Small molecules identified in the inner wall of the mouse left ventricle (uninfected controls)

These mice were uninfected controls in a study of chronic Chagas disease, the heart disease caused by long-term infection with the parasite Trypanosoma cruzi. The left ventricle was cut into inner and outer parts of its wall, and this page covers the inner part. Metabolites were extracted first with aqueous methanol and then with dichloromethane–methanol, separated by reversed-phase (C8) liquid chromatography, and identified by tandem mass spectrometry in positive and negative ion modes.

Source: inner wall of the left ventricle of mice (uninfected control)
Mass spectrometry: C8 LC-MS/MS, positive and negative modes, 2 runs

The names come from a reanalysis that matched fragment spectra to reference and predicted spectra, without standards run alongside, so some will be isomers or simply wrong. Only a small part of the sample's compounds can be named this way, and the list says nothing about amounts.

Arginine: identified in 2 of 2 runs; Choline: identified in 2 of 2 runs; Glutamine: identified in 2 of 2 runs; Pantothenic acid: identified in 2 of 2 runs; Spermine: identified in 2 of 2 runs; Taurine: identified in 2 of 2 runs; Tryptophan: identified in 2 of 2 runs.

The identified compounds are small polar metabolites: amino acids (arginine, glutamine, tryptophan), taurine, choline, the polyamine spermine and pantothenic acid (vitamin B5, the precursor of coenzyme A). Because names come from matching spectra to libraries, many common cardiac metabolites are missing from the list.